== SYCO (Cysteine--tRNA ligase, chloroplastic/mitochondrial), Arabidopsis thaliana ==

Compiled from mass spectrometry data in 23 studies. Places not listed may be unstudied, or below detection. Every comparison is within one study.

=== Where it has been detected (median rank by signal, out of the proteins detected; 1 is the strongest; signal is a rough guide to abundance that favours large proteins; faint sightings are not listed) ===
  rosette; rank 1800 of 4000 (2 studies, 1500 to 2000)
  seedling; rank 2000 of 4300 (9 studies, middle half 1800 to 2300)
  leaf; rank 1700 of 3100 (3 studies, 1100 to 1900)
  seedling (Arabidopsis thaliana with Actinacidiphila bryophytorum); rank 1500 of 2400 (1 study)
  shoot; rank 2000 of 3700 (3 studies, 1900 to 3500)
  seedling (Arabidopsis thaliana with Actinacidiphila cocklensis); rank 1600 of 2400 (1 study)
  whole plant; rank 2400 of 4600 (5 studies, 2100 to 3300)

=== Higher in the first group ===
  whole seedlings of Arabidopsis thaliana Col-0 grown 3 days in the dark | 24 h white light vs 0 h (etiolated) | 2.6x (n=3)
  whole seedlings of Arabidopsis thaliana Col-0 grown 3 days in the dark | 48 h white light vs 0 h (etiolated) | 3.2x (n=3)
  whole seedlings of Arabidopsis thaliana Col-0 grown 3 days in the dark | 72 h white light vs 0 h (etiolated) | 2.6x (n=3)
  seedlings of Arabidopsis thaliana Col-0 | 150 mM NaCl for 2 days vs untreated, in Col-0 | 3.5x (n=3)
  axenic Arabidopsis thaliana seedlings grown in vitro for 24 days | chs5 mutant vs Col-0 wild type, both mock-inoculated | 1.8x (n=3)

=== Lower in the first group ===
  Arabidopsis thaliana Col-0 plants | nitrogen starvation vs control with nitrogen | 2x (n=4)